**NAGS1, Probable amino-acid acetyltransferase NAGS1, chloroplastic, Arabidopsis thaliana [Q84JF4]**

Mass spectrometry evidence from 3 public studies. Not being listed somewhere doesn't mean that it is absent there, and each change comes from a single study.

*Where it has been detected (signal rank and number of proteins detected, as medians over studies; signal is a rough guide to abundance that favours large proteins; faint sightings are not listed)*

* cell suspension culture	no. 2800 of 4800 (1 study)
* seedling	no. 3200 of 6100 (1 study)

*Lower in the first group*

* nitrogen starvation vs control with nitrogen — Arabidopsis thaliana Col-0 plants — 9.8× (n=4)